== Threonine aldolase 1 (Tha1) in Rattus norvegicus ==

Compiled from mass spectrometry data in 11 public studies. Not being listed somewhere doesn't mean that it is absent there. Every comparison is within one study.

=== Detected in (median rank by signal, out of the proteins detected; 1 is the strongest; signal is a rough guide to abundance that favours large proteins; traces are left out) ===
* kidney tubules: #1700 of 5900 (1 study)
* kidney: #2100 of 7300 (3 studies, 1800 to 2900)
* glomerulus: #2400 of 6200 (1 study)
* submandibular gland: #2200 of 4700 (1 study)
* liver: #2400 of 3900 (4 studies, 2100 to 2600)
* right ventricle: #3200 of 5300 (1 study)
* heart: #3300 of 5500 (2 studies, 3000 to 3500)
* left ventricle: #3400 of 5400 (1 study)
* INS-1E cells: #6000 of 10000 (1 study)

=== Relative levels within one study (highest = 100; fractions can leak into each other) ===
* right ventricle 100, left ventricle 62, right atrium 24, left atrium 20
* kidney 100, lung 18

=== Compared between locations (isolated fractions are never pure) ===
* Rattus norvegicus INS-1E cells | membrane fraction vs total lysate | 1.5-fold higher (n=3)
* Rattus norvegicus | lung vs kidney | 5.6-fold lower (n=4)
* heart tissue of rats | right atrium vs right ventricle | 3-fold lower (n=3)
* Rattus norvegicus | testis vs kidney | quantified only in kidney (n=4)